Title: Trypanosoma brucei ELO1 – Fatty acid elongase 1

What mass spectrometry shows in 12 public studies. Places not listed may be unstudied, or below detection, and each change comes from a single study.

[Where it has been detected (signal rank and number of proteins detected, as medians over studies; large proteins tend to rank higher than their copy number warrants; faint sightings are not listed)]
cultured cells [rank 440 of 3500 (7 studies, 390 to 1400)]
bloodstream form [rank 780 of 3900 (1 study)]
bloodstream-form parasites (Trypanosoma brucei brucei with Mus musculus) [rank 1200 of 5300 (1 study)]

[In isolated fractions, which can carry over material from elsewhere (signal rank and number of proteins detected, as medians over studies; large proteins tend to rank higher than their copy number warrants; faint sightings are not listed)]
cultured cells, mitochondria-enriched fraction [rank 260 of 3000 (2 studies, 210 to 310)]
procyclic form cells, glycosomes [rank 250 of 1100 (1 study)]